azoR2, FMN-dependent NADH:quinone oxidoreductase 2, Pseudomonas putida

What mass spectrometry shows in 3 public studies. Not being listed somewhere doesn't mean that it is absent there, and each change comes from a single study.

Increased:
gacA deletion vs parent strain [engineered Pseudomonas putida KT2440 strain 2162 cells]: 3.4× (n=4)
p-coumarate added to D-alanine and L-malate vs D-alanine and L-malate alone [engineered Pseudomonas putida KT2440 strain grown in M9 minimal medium]: quantified only in pCA + ala + mal (n=3)
24 h vs 8 h in deepwell plates [Pseudomonas putida KT2440 engineered strain 2595]: 4× (n=3)
48 h vs 8 h in deepwell plates [Pseudomonas putida KT2440 engineered strain 2595]: 6.4× (n=3)